Title: Vitis vinifera VIT_14s0108g00870, malate dehydrogenase [F6H5T9]

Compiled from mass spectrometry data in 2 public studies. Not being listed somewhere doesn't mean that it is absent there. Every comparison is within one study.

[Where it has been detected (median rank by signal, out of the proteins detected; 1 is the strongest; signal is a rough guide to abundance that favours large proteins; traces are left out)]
• leaf: #370 of 2900 (1 study)
• berry mesocarp: #270 of 1400 (1 study)
• leaf (Vitis vinifera with Grapevine red blotch virus): #410 of 3000 (1 study)
• young leaf: #840 of 2400 (1 study)
• young leaf (Vitis vinifera with Grapevine red blotch virus): #1000 of 2400 (1 study)
• leaf petiole (Vitis vinifera with Grapevine red blotch virus): #2100 of 4000 (1 study)
• leaf petiole: #2400 of 3900 (1 study)

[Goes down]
• berry mesocarp of Niagara Rosada grapevine | post-veraison vs pre-veraison | 1.9-fold (n=3)